Translation initiation factor eIF2B subunit alpha (Eif2b1) in Mus musculus

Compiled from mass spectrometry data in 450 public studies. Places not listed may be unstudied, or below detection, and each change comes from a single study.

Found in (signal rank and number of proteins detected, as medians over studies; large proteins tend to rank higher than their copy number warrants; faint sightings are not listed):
late 1-cell embryo  rank 830 of 5200 (2 studies, 650 to 1000)
MII oocytes  rank 890 of 5200 (3 studies, 790 to 1300)
pancreatic cancer organoids  rank 880 of 5100 (1 study)
reticulocytes  rank 560 of 2000 (1 study)
spinal cord macrophages  rank 1200 of 8400 (1 study)
B16-F10 cells  rank 1200 of 7400 (1 study)
late 2-cell embryo  rank 1100 of 5200 (2 studies, 920 to 1300)
pancreas  rank 1300 of 7000 (3 studies, 1200 to 1600)
spermatocytes  rank 1400 of 7000 (1 study)
N9 microglia  rank 1400 of 6300 (1 study)
LM3 cells  rank 1300 of 5800 (1 study)
embryo  rank 1300 of 5400 (2 studies, 1200 to 1400)
spermatogonia  rank 1400 of 5900 (2 studies, 1000 to 1800)
gastruloids  rank 1300 of 5000 (1 study)
Paneth cells  rank 1300 of 4600 (1 study)
oocytes  rank 1200 of 3600 (5 studies, 1000 to 2700)
Hepa 1-6 cells  rank 1500 of 6100 (2 studies, 970 to 2100)
ML-1 cells  rank 1600 of 7000 (1 study)
intestinal organoids  rank 1500 of 5300 (2 studies, 1400 to 1500)
metaphase II oocytes  rank 810 of 1600 (1 study)
mini-oocytes  rank 1600 of 6000 (1 study)
primary neurons  rank 2000 of 9200 (1 study)
IMG microglial cells  rank 1800 of 7700 (2 studies, 1700 to 2000)
lung fibroblasts  rank 1800 of 7100 (1 study)
MutuDC cells  rank 1700 of 6400 (1 study)
Paneth cells (Mus musculus with Salmonella enterica)  rank 1400 of 4600 (1 study)
quadriceps muscle  rank 1500 of 4700 (2 studies, 1200 to 1800)
8-cell embryo  rank 1400 of 3900 (2 studies, 1200 to 1500)
B16 cells  rank 1600 of 5600 (1 study)
CLU177 cells  rank 1400 of 4100 (1 study)
BV-2 cells  rank 1700 of 6200 (3 studies, 1500 to 1800)
small cell lung cancer cells  rank 1700 of 5700 (1 study)
morula  rank 1500 of 4300 (2 studies, 1100 to 1800)
RAW264.7 cells (Mus musculus with Streptococcus suis)  rank 1200 of 2800 (1 study)
Th2 cells  rank 1900 of 7200 (2 studies, 1800 to 2100)
CD8+ T cells  rank 1900 of 6700 (11 studies, middle half 1400 to 2200)
granulosa cells  rank 1300 of 3200 (1 study)
blood progenitor cells  rank 2100 of 8300 (1 study)
microglia  rank 1900 of 7000 (5 studies, 1500 to 4100)
embryonic stem cells  rank 1600 of 4900 (26 studies, middle half 1100 to 2300)
lens  rank 1300 of 3100 (2 studies, 980 to 1600)
lens fiber cells  rank 1100 of 2300 (1 study)
full-grown oocytes  rank 1300 of 3200 (2 studies, 1200 to 1400)
head  rank 1800 of 5800 (1 study)
lymph node T cells  rank 2000 of 7000 (1 study)
CD4+ T cells  rank 2000 of 7100 (7 studies, 1100 to 2600)
MEF cells  rank 1700 of 5100 (1 study)
lacrimal gland  rank 940 of 1500 (1 study)
neuroblastoma tumor  rank 2200 of 8200 (2 studies, 770 to 3700)
fetal liver HSPCs  rank 1500 of 3800 (1 study)
oocytes and preimplantation embryos  rank 1300 of 2600 (1 study)
GT1-7 cells  rank 1500 of 3700 (1 study)
activated splenocytes  rank 1800 of 5000 (1 study)
somites  rank 2200 of 7500 (1 study)
neural progenitor cells  rank 1700 of 4600 (2 studies, 1400 to 2000)
C2C12 cells  rank 2000 of 6100 (2 studies, 1800 to 2100)
Th17 cells  rank 1400 of 3100 (1 study)
anterior presomitic mesoderm  rank 2200 of 7500 (1 study)
soleus muscle  rank 1800 of 5000 (3 studies, 960 to 2500)
activated B cells  rank 2300 of 7800 (2 studies, 1900 to 2700)
2-cell embryo  rank 1100 of 1800 (2 studies, 830 to 1400)
gastric epithelial cells  rank 1700 of 4400 (1 study)
immortalized macrophages  rank 1800 of 4900 (1 study)
embryo head  rank 2300 of 7400 (1 study)
blastocyst  rank 1700 of 4300 (4 studies, 1200 to 2600)
1-cell embryo  rank 1200 of 2000 (2 studies, 850 to 1500)
retinal progenitor cells  rank 1800 of 4700 (1 study)
pluripotent stem cells  rank 2200 of 7000 (1 study)
hepatocytes  rank 2300 of 7600 (3 studies, 980 to 4400)
Ba/F3 cells  rank 1900 of 4900 (3 studies, 1500 to 1900)
cancer-associated fibroblasts  rank 2000 of 5500 (1 study)
muscle-tendon junction  rank 1600 of 3400 (1 study)
LLC cells  rank 2000 of 5500 (1 study)
germinal vesicle oocytes  rank 1700 of 3800 (2 studies, 870 to 2500)
cytotoxic T cells  rank 2200 of 6600 (5 studies, 1900 to 2500)
neural stem cells  rank 2100 of 6000 (2 studies, 1700 to 2500)
posterior presomitic mesoderm  rank 2400 of 7400 (1 study)
adipose tissue  rank 2300 of 6500 (1 study)
embryonic fibroblasts  rank 2200 of 6400 (21 studies, middle half 2000 to 3000)
MPC3 cells  rank 1400 of 2500 (1 study)
dorsal root ganglion  rank 2700 of 8800 (2 studies, 1500 to 3800)
immortalized bone marrow-derived macrophages  rank 2000 of 5100 (3 studies, 1700 to 3200)
MH22a cells  rank 2300 of 6300 (1 study)
embryonic cerebral cortex  rank 2200 of 6200 (2 studies, 2100 to 2400)
preCFU-E bone marrow progenitors  rank 1900 of 4400 (1 study)
spinal cord neural stem cells  rank 2100 of 5400 (1 study)
round spermatids  rank 2300 of 6100 (2 studies, 2100 to 2500)
activated T cells  rank 1400 of 2300 (1 study)
cultured hippocampal neurons  rank 2000 of 4400 (1 study)
skeletal muscle  rank 1800 of 3400 (8 studies, middle half 1500 to 2400)
peripheral nerve  rank 1600 of 2900 (1 study)
BMA3.1A7 cells  rank 2200 of 5500 (1 study)
T cells  rank 2400 of 6100 (3 studies, 1800 to 2500)
natural killer cells  rank 2100 of 4600 (2 studies, 1600 to 2600)
neural retina  rank 2300 of 5300 (1 study)
NCU10K cells  rank 1900 of 3600 (1 study)
cortex  rank 2500 of 6700 (1 study)
NSC-34 cells  rank 2500 of 6300 (1 study)
proximal colon  rank 2400 of 5900 (1 study)
distal colon  rank 2500 of 6000 (1 study)
muscle satellite cells  rank 1600 of 2700 (1 study)
cultured microglia  rank 2700 of 7000 (1 study)
small intestine  rank 2700 of 6900 (1 study)
forearm bone  rank 2600 of 6400 (1 study)
pre-B cells  rank 1800 of 3100 (1 study)
spinal cord stem cell cultures  rank 2300 of 4900 (1 study)
back skin  rank 2000 of 3600 (1 study)
fibroblasts  rank 2600 of 6400 (2 studies, 1700 to 3500)
forepaw  rank 1900 of 3500 (1 study)
peritoneal macrophages  rank 2700 of 6800 (1 study)
B cells  rank 2700 of 6800 (2 studies, 2700 to 2800)
paw skin  rank 2800 of 6900 (2 studies, 2100 to 3500)
tenocytes  rank 2600 of 6200 (1 study)
NIH-3T3 cells  rank 2300 of 4600 (6 studies, 1900 to 2900)
hematopoietic progenitor cells  rank 2700 of 6600 (1 study)
cortical astrocytes  rank 2700 of 6500 (1 study)
Pfa1 cells  rank 2200 of 4100 (1 study)
ovary  rank 2800 of 6900 (2 studies, 1800 to 3900)
Pfa1 embryonic fibroblasts  rank 1800 of 2800 (1 study)
gastrocnemius muscle  rank 2100 of 3800 (4 studies, 1000 to 2600)
AML12 cells  rank 2600 of 5800 (2 studies)
preMegE bone marrow progenitors  rank 2200 of 4200 (1 study)
spleen  rank 3000 of 7500 (9 studies, middle half 2400 to 4000)
tendon  rank 2100 of 3600 (1 study)
colon epithelial cells  rank 2600 of 5800 (4 studies, 2000 to 3600)
AML cells  rank 2600 of 5600 (1 study)
thymus  rank 3100 of 7800 (3 studies, 2100 to 3200)
preosteoclasts  rank 2600 of 5600 (1 study)
Neuro-2a cells  rank 3000 of 7200 (2 studies, 1500 to 4500)
bone marrow-derived macrophages  rank 2800 of 6300 (5 studies, 2600 to 3600)
tibialis anterior muscle  rank 1900 of 3000 (1 study)
ileum  rank 2800 of 6100 (1 study)
T-cell blasts  rank 2300 of 4100 (1 study)
pancreatic islets  rank 3000 of 7200 (4 studies, 2500 to 4000)
subcutaneous adipose tissue  rank 3400 of 8700 (1 study)
cortical cultures  rank 2400 of 4200 (1 study)
neocortex  rank 2600 of 5100 (1 study)
hypothalamus  rank 3100 of 7100 (3 studies, 1600 to 4800)
hepatoma cells  rank 3400 of 8600 (1 study)
prostate  rank 2000 of 3100 (2 studies, 1900 to 2200)
liver  rank 2800 of 5600 (55 studies, middle half 2000 to 3200)
hippocampal neurons  rank 3200 of 7300 (2 studies, 2600 to 3700)
hippocampus  rank 3000 of 6600 (14 studies, middle half 2300 to 3800)
bone marrow pro/pre-B cells  rank 2400 of 4200 (1 study)
nucleus pulposus  rank 2400 of 4300 (1 study)
brown adipose tissue  rank 2800 of 5400 (4 studies, 1400 to 3100)
pelvis  rank 3000 of 6100 (1 study)
bEnd.3 cells  rank 2800 of 5300 (2 studies, 2100 to 3500)
mIMCD-3 cells  rank 2700 of 5100 (2 studies, 2600 to 2800)
jejunum  rank 3300 of 7600 (2 studies, 3200 to 3500)
striatum  rank 3200 of 7200 (4 studies, 2900 to 3400)
primary myoblasts  rank 3000 of 6000 (1 study)
naive CD8+ T cells  rank 2600 of 4700 (2 studies, 2400 to 2800)
RAW264.7 cells  rank 2800 of 5300 (3 studies, 2600 to 3400)
heart  rank 2700 of 4800 (9 studies, middle half 2500 to 2900)
lung adenocarcinoma cells  rank 2900 of 5500 (1 study)
inhibitory forebrain neurons  rank 2400 of 3800 (1 study)
bone marrow neutrophils  rank 2600 of 4200 (1 study)
lung tumor  rank 2800 of 5000 (2 studies, 2700 to 3000)
cortical neurons  rank 3000 of 5800 (6 studies, 2100 to 3400)
testis  rank 3400 of 7200 (5 studies, 2600 to 4700)
visceral adipose tissue  rank 3700 of 8700 (1 study)
CGR8 cells  rank 3100 of 6000 (1 study)
diaphragm  rank 3100 of 6100 (1 study)
cortical cultures (Mus musculus with Human alphaherpesvirus 1)  rank 2600 of 4100 (1 study)
heart left ventricle  rank 2900 of 5000 (3 studies, 1800 to 3100)
calvaria  rank 2700 of 4600 (1 study)
C2C12 myotubes  rank 3000 of 5300 (2 studies, 1300 to 4600)
retina  rank 3200 of 5900 (6 studies, 2600 to 4100)
colon  rank 2600 of 3900 (7 studies, 2000 to 3900)
pancreatic cancer cells  rank 3500 of 7100 (1 study)
brain  rank 3200 of 6000 (23 studies, middle half 2900 to 3900)
forebrain excitatory neurons  rank 2800 of 4700 (1 study)
bone marrow  rank 3600 of 7600 (2 studies, 3000 to 4200)
calvarial osteoblasts  rank 2900 of 4800 (1 study)
kidney  rank 3300 of 6300 (14 studies, middle half 2400 to 3700)
bone marrow inflammatory monocytes  rank 3400 of 6700 (1 study)
KPK cells  rank 2500 of 3700 (1 study)
blood basophils  rank 2600 of 3700 (1 study)
kidney medullary cells  rank 2700 of 4200 (1 study)
cerebral cortex  rank 3500 of 6900 (6 studies, 2500 to 4800)
marginal zone B cells  rank 3000 of 4900 (1 study)
splenic marginal zone B cells  rank 3000 of 4900 (1 study)
spleen B cells  rank 3300 of 5900 (2 studies, 3000 to 3500)
nucleus accumbens  rank 3100 of 5400 (1 study)
reprogrammed hepatocytes  rank 2700 of 3800 (1 study)
sciatic nerve  rank 3100 of 5200 (4 studies, 1400 to 4100)
liver sinusoidal endothelial cells  rank 3500 of 6500 (1 study)
cerebellum  rank 3500 of 6600 (5 studies, 2900 to 3800)
thoracic aorta  rank 3900 of 7900 (1 study)
right ventricle  rank 3100 of 4900 (2 studies, 3000 to 3100)
pancreatic epithelial cells  rank 3200 of 5400 (1 study)
iKras PDAC cells  rank 3200 of 5100 (1 study)
γδT17 cells  rank 3500 of 6100 (1 study)
prefrontal cortex  rank 3500 of 6200 (3 studies, 2500 to 4000)
colon (Mus musculus with Citrobacter rodentium)  rank 3100 of 4700 (1 study)
lung  rank 3700 of 6800 (10 studies, middle half 3300 to 4700)
femur  rank 3600 of 6200 (1 study)
forebrain  rank 4000 of 7600 (1 study)
midbrain  rank 3300 of 5100 (1 study)
muscle stem cells  rank 3800 of 6900 (1 study)
left ventricle  rank 3300 of 4900 (3 studies, 2900 to 3400)
cardiomyocytes  rank 3500 of 5800 (2 studies, 3400 to 3600)
intestine  rank 4200 of 8000 (1 study)
left atrium  rank 3400 of 5300 (2 studies)
right atrium  rank 3500 of 5500 (2 studies, 3400 to 3600)
thalamus  rank 4400 of 8800 (1 study)
kidney tubules  rank 3800 of 6600 (1 study)
stomach  rank 4300 of 7700 (3 studies, 4000 to 4600)
J774A.1 cells  rank 3800 of 5900 (1 study)
skin fibroblasts  rank 3600 of 5400 (1 study)
pericytes  rank 3500 of 5000 (1 study)
corpus callosum  rank 3500 of 5100 (2 studies, 3100 to 4000)
blood myeloid cells  rank 3900 of 6000 (1 study)
colon epithelium (Mus musculus with Citrobacter rodentium)  rank 4100 of 6300 (1 study)
large intestine  rank 4400 of 7300 (1 study)
cardiac outflow tract  rank 4100 of 6200 (1 study)
intestinal epithelial cells  rank 4500 of 7300 (1 study)
gonadal white adipocytes  rank 5300 of 7600 (1 study)
glomeruli  rank 6100 of 9700 (1 study)
MIN6 cells  rank 5800 of 8300 (1 study)

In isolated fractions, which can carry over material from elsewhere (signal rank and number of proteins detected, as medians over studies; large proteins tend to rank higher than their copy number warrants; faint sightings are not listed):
brain microvessels, microvascular fragments  rank 800 of 9100 (1 study)
embryonic stem cells, nucleus  rank 640 of 4200 (1 study)
cortical neuron soma, soma  rank 1300 of 5800 (1 study)
brain endothelial cells, extracellular vesicles  rank 1200 of 4900 (1 study)
stem cells, chromatin  rank 1200 of 4300 (1 study)
cortical neuron neurites, neurites  rank 1200 of 4500 (1 study)
C2C12 cells, cytoplasm  rank 1600 of 6900 (1 study)
cerebral cortex, cytosol  rank 2200 of 8200 (1 study)
bone marrow, cytoplasm  rank 2200 of 7300 (1 study)
hippocampus, cytosol  rank 2300 of 7800 (1 study)

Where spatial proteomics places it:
cytoplasm  liver

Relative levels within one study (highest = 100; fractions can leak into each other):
liver 100, kidney 62, brain 57
BV-2 cells 100, cultured microglia 37, microglia 33
dorsal spinal cord 100, paw skin 15, dorsal root ganglion 14, sciatic nerve 8
fractions of neural stem cells: cytosol 100, whole 65, nucleus 18

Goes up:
primary B cells from mouse lymph nodes, activated in culture | LPS + IL-4 stimulation vs naive | 2-fold (n=3)
CD19+ B cells sorted from lymph nodes of adult C57BL/6 mice | LPS and IL-4 (24 h) vs naive | 1.6-fold (n=3)
splenic CD23+ B cells from mice, purified and stimulated in vitro | TLR9 ligand added vs none, in wild-type B cells stimulated with anti-IgM and anti-CD40 | 1.5-fold (n=4)
splenic CD23+ B cells from mice, purified and stimulated in vitro | TLR9 ligand added vs none, in Rock1 knockout B cells stimulated with anti-IgM and anti-CD40 | 1.5-fold (n=4)
B cells purified from lymph nodes of adult C57BL/6 mice | anti-CD40 + IL-4 (40 h) vs naive | 1.9-fold (n=3)
B cells purified from lymph nodes of adult C57BL/6 mice | anti-IgM (40 h) vs naive | 2-fold (n=3)
B cells purified from lymph nodes of adult C57BL/6 mice | anti-IgM + anti-CD40 (40 h) vs naive | 2.3-fold (n=3)
B cells purified from lymph nodes of adult C57BL/6 mice | anti-IgM + anti-CD40 + IL-4 (40 h) vs naive | 2.2-fold (n=3)
B cells purified from lymph nodes of adult C57BL/6 mice | anti-IgM + IL-4 (40 h) vs naive | 2-fold (n=3)
CD8+ T cells from wild-type mice | CD3/CD28 stimulation for 48 h vs not stimulated, Foxk1 knockout | 2.5-fold (n=4)
mouse embryonic fibroblasts and early iPSC colonies during reprogramming with Yamanaka factors | day 3 vs day 0 of reprogramming, wild-type | 2.4-fold (n=3)
mouse embryonic fibroblasts and early iPSC colonies during reprogramming with Yamanaka factors | day 3 vs day 0 of reprogramming, CYLD-deficient | 2.6-fold (n=3)
mouse E14Tg2a embryonic stem cells | serum/LIF steady state vs 2iL ground state | 1.5-fold (n=3)
mouse E14Tg2a embryonic stem cells | CHIR99021 only (PD0325901 withdrawn) for 1 day vs 2iL | 1.5-fold (n=3)
heart tissue of mice | heterozygous Chchd10 mutant knock-in vs wild type | 1.6-fold (n=4)
heart of young mice | cardiac-specific Cox10 knockout vs wild type | 1.3-fold (n=5)
immortalized bone-marrow-derived macrophages from mice | Pam3CSK4 priming then transfected lipid IVa vs untreated | 1.5-fold (n=3)
immortalized mouse macrophages (wild type) | LPS (24 h) vs untreated | 1.8-fold (n=3)
immortalized mouse macrophages with CRISPR MARCKS knockout | LPS (24 h) vs untreated, in MARCKS knockout cells | 1.7-fold (n=3)
inguinal white adipose tissue of adult male C57BL/6J mice | high-fat diet-induced obesity vs chow-fed control | 1.8-fold (n=5)
livers of adult female mice after 24 h fasting | hepatocyte Tsc1 knockout with RagA GTP vs wild type | 1.4-fold (n=4)
cytoplasmic fraction of livers from 3-month-old C57BL/6 mice | hepatocyte Atg7 knockout with p62 S351A vs control | 1.6-fold
quiescent primary lung fibroblasts from mice, grown to confluence in culture | 32 °C vs 37 °C, both in 350 mOsm/l medium | 1.3-fold (n=2)
naive CD4+ T cells purified from spleens of mice | 24 h activation with anti-CD3/CD28 vs resting, young mice | 2.7-fold (n=3)

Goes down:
single pre-implantation mouse embryos | mTOR inhibitor (5 days) vs normal E4.5 | 1.5-fold (n=4)
hearts of mice | AAV wild-type Rbm20 vs PBS, in wild-type mice | 1.4-fold (n=4)
neutrophils differentiated from mouse Hoxb8 cells for 4 days vs mouse Hoxb8 cell-derived progenitors, before differentiation | day 4 neutrophils vs day 0 progenitors, control cells | 1.8-fold (n=3)
mouse NIH-3T3 fibroblasts | valinomycin vs vehicle | 1.9-fold (n=3)

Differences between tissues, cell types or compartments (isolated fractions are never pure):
Mus musculus | dorsal spinal cord vs dorsal root ganglia | 7.1-fold higher (n=6)
Mus musculus nuclear extract | kidney vs liver, ZT7 | 3.1-fold lower (n=3)
Mus musculus | liver vs brain | 1.7-fold higher (n=2)
Mus musculus nuclear extract | lung vs liver, ZT7 | 3.4-fold lower (n=3)
mouse neural stem cells | nucleus vs whole cell input | 3.7-fold lower (n=4)
mouse neural stem cells | nucleus vs cytosol | 5.8-fold lower (n=4)
Mus musculus T-cell blasts | TIS vs parental cell lysate | quantified only in CD8 T cells (n=3)
Mus musculus T-cell blasts | exosomes vs parental cell lysate | 4.4-fold lower (n=3)